## Gallus gallus SFXN2 (Sidoreflexin)

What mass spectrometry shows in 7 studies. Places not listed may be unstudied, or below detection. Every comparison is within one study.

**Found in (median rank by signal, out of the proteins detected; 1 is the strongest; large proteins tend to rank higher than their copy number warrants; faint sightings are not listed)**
liver — #820 of 3300 (2 studies, 660 to 980)
DT40 cells — #2000 of 5100 (2 studies, 1900 to 2200)
midbrain — #2200 of 5800 (1 study)
chondrogenic micromass culture — #2600 of 5900 (1 study)

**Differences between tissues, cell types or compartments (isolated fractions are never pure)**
Gallus gallus embryo cells | migrasomes (trypsin) vs cell body | 2x higher (n=2)